A0A131Y4M7 (putative creatine kinase, partial) in Ixodes ricinus

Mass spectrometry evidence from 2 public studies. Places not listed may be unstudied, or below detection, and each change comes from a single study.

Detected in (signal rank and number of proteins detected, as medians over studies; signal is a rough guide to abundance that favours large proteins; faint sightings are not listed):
• midgut — #160 of 930 (2 studies, 100 to 220)

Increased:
• 3 days of feeding vs unfed — midgut of adult female Ixodes ricinus ticks — 1.6× (n=3)
• 5 days of feeding vs unfed — midgut of adult female Ixodes ricinus ticks — 2.8× (n=3)

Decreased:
• 4 days after detachment vs unfed — midgut of adult female Ixodes ricinus ticks — 2.2× (n=3)
• 6 days after detachment vs unfed — midgut of adult female Ixodes ricinus ticks — 2.3× (n=3)